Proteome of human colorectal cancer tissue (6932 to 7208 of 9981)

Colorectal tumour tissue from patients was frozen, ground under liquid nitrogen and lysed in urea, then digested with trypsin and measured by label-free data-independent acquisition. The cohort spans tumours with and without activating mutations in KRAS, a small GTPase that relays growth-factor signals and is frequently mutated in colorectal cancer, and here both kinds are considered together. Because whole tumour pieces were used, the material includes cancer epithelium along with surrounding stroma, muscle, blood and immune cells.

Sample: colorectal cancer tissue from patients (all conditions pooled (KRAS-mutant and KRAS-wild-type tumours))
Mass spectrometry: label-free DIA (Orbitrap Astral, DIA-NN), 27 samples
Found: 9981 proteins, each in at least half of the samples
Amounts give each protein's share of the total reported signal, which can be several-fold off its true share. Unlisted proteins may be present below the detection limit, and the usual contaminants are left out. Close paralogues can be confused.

6932. COX18  6.7 ppm
6933. LYVE1  6.7 ppm
6934. CDC42BPG  6.7 ppm
6935. SSU72  6.7 ppm
6936. ROBO4  6.7 ppm, found in 24 of 27
6937. COL17A1  6.7 ppm
6938. ZCCHC9  6.7 ppm
6939. BOK  6.7 ppm
6940. NGEF  6.7 ppm, found in 26 of 27
6941. PAPLN  6.7 ppm
6942. VMAC  6.7 ppm, found in 26 of 27
6943. TASOR2  6.7 ppm
6944. RAB2B  6.7 ppm
6945. CEP41  6.7 ppm
6946. MBOAT2  6.7 ppm
6947. PRG4  6.7 ppm, found in 26 of 27
6948. GBP5  6.7 ppm
6949. CTNNBIP1  6.7 ppm
6950. ACTR3B  6.7 ppm
6951. MED11  6.7 ppm
6952. LIAS  6.7 ppm
6953. RIPOR3  6.7 ppm, found in 22 of 27
6954. FBXO38  6.7 ppm
6955. DENND4B  6.7 ppm
6956. EEF1AKMT1  6.7 ppm
6957. MLXIP  6.7 ppm
6958. NRP2  6.7 ppm
6959. TMEM65  6.7 ppm
6960. GARRE1  6.7 ppm
6961. PLSCR4  6.7 ppm
6962. POLI  6.6 ppm
6963. ALKBH5  6.6 ppm
6964. TCF7L2  6.6 ppm, found in 26 of 27
6965. PRAP1  6.6 ppm, found in 25 of 27
6966. SLC29A1  6.6 ppm
6967. MED8  6.6 ppm
6968. CDK16  6.6 ppm
6969. UTP25  6.6 ppm
6970. REG1B  6.6 ppm, found in 18 of 27
6971. ITFG2  6.6 ppm
6972. TMC5  6.6 ppm, found in 26 of 27
6973. TAOK2  6.6 ppm
6974. RIOK2  6.6 ppm
6975. SMAD3  6.6 ppm
6976. FCGR1A  6.6 ppm
6977. BNIP3L  6.6 ppm
6978. SLC35B3  6.6 ppm
6979. ARHGAP30  6.6 ppm
6980. SOCS6  6.6 ppm
6981. ZNF800  6.6 ppm
6982. PLD2  6.6 ppm
6983. TRIM11  6.6 ppm, found in 26 of 27
6984. PRR15L  6.6 ppm, found in 26 of 27
6985. TMEM201  6.6 ppm
6986. SRGN  6.6 ppm
6987. EXOG  6.6 ppm
6988. RBM38  6.6 ppm
6989. AOX1  6.6 ppm, found in 25 of 27
6990. ACBD6  6.6 ppm
6991. ACSL6  6.6 ppm, found in 21 of 27
6992. DYRK1A  6.6 ppm
6993. MEIS1  6.6 ppm, found in 26 of 27
6994. IGKV6D-21  6.6 ppm, found in 26 of 27
6995. ENPEP  6.6 ppm
6996. SLC30A5  6.6 ppm
6997. ZMAT5  6.6 ppm, found in 22 of 27
6998. ROR2  6.6 ppm, found in 26 of 27
6999. PPP1R3D  6.6 ppm
7000. PET117  6.6 ppm, found in 26 of 27
7001. ATG12  6.6 ppm
7002. EED  6.6 ppm
7003. H1-1  6.6 ppm
7004. ZNF384  6.6 ppm
7005. LRRC19  6.6 ppm, found in 24 of 27
7006. CCDC85C  6.6 ppm
7007. LENG8  6.6 ppm
7008. ELOA  6.6 ppm
7009. SLC2A13  6.6 ppm
7010. PRAG1  6.5 ppm
7011. MGAM  6.5 ppm
7012. SLC35C1  6.5 ppm, found in 26 of 27
7013. GRK5  6.5 ppm
7014. CTDSPL2  6.5 ppm
7015. TMEM59  6.5 ppm
7016. SH2D1A  6.5 ppm
7017. DDHD2  6.5 ppm
7018. SPTY2D1  6.5 ppm, found in 26 of 27
7019. IRF2  6.5 ppm
7020. NFIC  6.5 ppm
7021. EDEM2  6.5 ppm
7022. SIRT6  6.5 ppm
7023. RBMX2  6.5 ppm
7024. MAP4K1  6.5 ppm
7025. GFOD2  6.5 ppm
7026. TNIK  6.5 ppm
7027. RSL24D1  6.5 ppm
7028. SELENOT  6.5 ppm
7029. RNGTT  6.5 ppm
7030. BRPF1  6.5 ppm, found in 25 of 27
7031. SMPD2  6.5 ppm
7032. TPST2  6.5 ppm
7033. MRFAP1  6.5 ppm
7034. RTTN  6.5 ppm, found in 25 of 27
7035. GCFC2  6.5 ppm
7036. SLC8A1  6.5 ppm
7037. TAF2  6.5 ppm
7038. B3GNT2  6.5 ppm
7039. MLLT1  6.5 ppm
7040. WDR45  6.5 ppm
7041. ZNF318  6.4 ppm
7042. CEP250  6.4 ppm
7043. BAG4  6.4 ppm
7044. GPLD1  6.4 ppm
7045. C2orf88  6.4 ppm, found in 24 of 27
7046. CASZ1  6.4 ppm
7047. EPC2  6.4 ppm
7048. KLF3  6.4 ppm
7049. KYAT1  6.4 ppm
7050. MRPL34  6.4 ppm, found in 25 of 27
7051. MGAT3  6.4 ppm
7052. NCS1  6.4 ppm
7053. PAXIP1  6.4 ppm
7054. GSDME  6.4 ppm
7055. OGFOD1  6.4 ppm
7056. XAF1  6.4 ppm
7057. INTS12  6.4 ppm
7058. BOLA1  6.4 ppm
7059. GTF2H5  6.4 ppm
7060. F13B  6.4 ppm
7061. COPRS  6.4 ppm, found in 26 of 27
7062. SLC39A10  6.4 ppm
7063. RBP2  6.4 ppm, found in 23 of 27
7064. MCM3AP  6.4 ppm
7065. ROBO1  6.4 ppm
7066. TARS3  6.4 ppm
7067. ENPP2  6.4 ppm
7068. CAND2  6.4 ppm, found in 25 of 27
7069. KDF1  6.4 ppm, found in 26 of 27
7070. MEA1  6.4 ppm
7071. NEMP1  6.4 ppm, found in 26 of 27
7072. KCTD13  6.4 ppm, found in 24 of 27
7073. EXT2  6.4 ppm
7074. ULK3  6.4 ppm
7075. SMAD1  6.4 ppm
7076. NLRC3  6.4 ppm
7077. FAIM  6.4 ppm
7078. RFLNA  6.3 ppm, found in 25 of 27
7079. SERINC3  6.3 ppm
7080. ABCC2  6.3 ppm, found in 24 of 27
7081. HAUS5  6.3 ppm
7082. SLC25A32  6.3 ppm
7083. CRTC1  6.3 ppm
7084. SHBG  6.3 ppm
7085. MAP2  6.3 ppm
7086. SNX29  6.3 ppm
7087. HUS1  6.3 ppm
7088. ZNF143  6.3 ppm
7089. FCHSD2  6.3 ppm
7090. WNT2B  6.3 ppm, found in 26 of 27
7091. LIPE  6.3 ppm
7092. SIKE1  6.3 ppm
7093. PHLDB2  6.3 ppm
7094. NXPE1  6.3 ppm, found in 23 of 27
7095. TAF5L  6.3 ppm
7096. UGGT2  6.3 ppm
7097. EGFL7  6.3 ppm, found in 26 of 27
7098. TMUB2  6.3 ppm
7099. POLR3D  6.3 ppm
7100. ZNHIT6  6.3 ppm
7101. ENPP7  6.3 ppm
7102. SAMD9L  6.3 ppm
7103. PLXND1  6.3 ppm
7104. SGF29  6.3 ppm
7105. AP3M2  6.3 ppm
7106. FRY  6.3 ppm, found in 26 of 27
7107. SLCO2B1  6.3 ppm
7108. RASSF7  6.3 ppm, found in 25 of 27
7109. STK17A  6.3 ppm, found in 26 of 27
7110. SYTL4  6.3 ppm
7111. CR2  6.3 ppm, found in 25 of 27
7112. SC5D  6.3 ppm, found in 26 of 27
7113. XPNPEP2  6.2 ppm, found in 23 of 27
7114. RNASEL  6.2 ppm
7115. ZFYVE21  6.2 ppm
7116. ESPN  6.2 ppm, found in 26 of 27
7117. COA1  6.2 ppm
7118. CLEC11A  6.2 ppm
7119. PKLR  6.2 ppm
7120. HERC6  6.2 ppm, found in 23 of 27
7121. DEFA6  6.2 ppm, found in 24 of 27
7122. JCAD  6.2 ppm
7123. MITD1  6.2 ppm
7124. RB1CC1  6.2 ppm
7125. RSBN1L  6.2 ppm
7126. GDAP1  6.2 ppm
7127. RAPGEF2  6.2 ppm
7128. HOMER3  6.2 ppm
7129. IGF2  6.2 ppm
7130. HERC1  6.2 ppm
7131. TRMT13  6.2 ppm, found in 26 of 27
7132. ADAM15  6.2 ppm
7133. MED6  6.2 ppm
7134. NME6  6.2 ppm
7135. MKLN1  6.2 ppm
7136. PPP2R2D  6.2 ppm
7137. PALMD  6.2 ppm
7138. CCN2  6.2 ppm
7139. LYRM1  6.2 ppm
7140. PHACTR4  6.2 ppm
7141. TRAPPC14  6.2 ppm
7142. PID1  6.2 ppm, found in 26 of 27
7143. SLC25A36  6.2 ppm
7144. FUT4  6.2 ppm
7145. KDM6A  6.2 ppm
7146. MEN1  6.1 ppm
7147. GK2  6.1 ppm
7148. POLRMT  6.1 ppm
7149. VPS72  6.1 ppm, found in 25 of 27
7150. ATG2A  6.1 ppm
7151. SUZ12  6.1 ppm
7152. COQ4  6.1 ppm, found in 24 of 27
7153. GLB1L2  6.1 ppm, found in 26 of 27
7154. FAM171A1  6.1 ppm, found in 26 of 27
7155. LRRC25  6.1 ppm
7156. MUL1  6.1 ppm
7157. GBA2  6.1 ppm
7158. CYP7B1  6.1 ppm
7159. TMC6  6.1 ppm, found in 26 of 27
7160. ZFAND5  6.1 ppm, found in 26 of 27
7161. FTSJ1  6.1 ppm
7162. TUBB1  6.1 ppm
7163. KCNN4  6.1 ppm, found in 26 of 27
7164. STARD3NL  6.1 ppm, found in 26 of 27
7165. UBE2S  6.1 ppm, found in 26 of 27
7166. KCNH1  6.1 ppm
7167. LRIG1  6.1 ppm
7168. DENND1C  6.1 ppm
7169. GAREM1  6.1 ppm
7170. IGHV1-69  6.1 ppm
7171. WDR59  6.1 ppm
7172. WDFY4  6.1 ppm
7173. DHX57  6.1 ppm
7174. IL1RAP  6.1 ppm
7175. CACTIN  6.1 ppm
7176. ADCK1  6.1 ppm
7177. SLC29A3  6.1 ppm
7178. NDUFAF6  6.1 ppm, found in 26 of 27
7179. TYROBP  6.1 ppm
7180. FZD7  6 ppm
7181. CDKN2AIPNL  6 ppm
7182. MS4A1  6 ppm, found in 21 of 27
7183. MED9  6 ppm, found in 26 of 27
7184. DERL3  6 ppm, found in 26 of 27
7185. JMJD7  6 ppm
7186. DNMBP  6 ppm
7187. PLXNB1  6 ppm
7188. UVRAG  6 ppm
7189. USP36  6 ppm
7190. KHDC4  6 ppm
7191. PRR14  6 ppm
7192. CDX1  6 ppm, found in 25 of 27
7193. SELENON  6 ppm
7194. KHNYN  6 ppm
7195. SLC15A1  6 ppm, found in 25 of 27
7196. ADAMTS16  6 ppm, found in 21 of 27
7197. IKBKE  6 ppm
7198. SRGAP1  6 ppm
7199. PAN3  6 ppm
7200. RAB3IL1  6 ppm, found in 26 of 27
7201. REG3A  6 ppm, found in 20 of 27
7202. MAFF  6 ppm
7203. RPUSD3  6 ppm
7204. CRTAC1  6 ppm
7205. GDPGP1  6 ppm
7206. SLC7A6OS  6 ppm
7207. PCBP4  6 ppm, found in 25 of 27
7208. TATDN3  6 ppm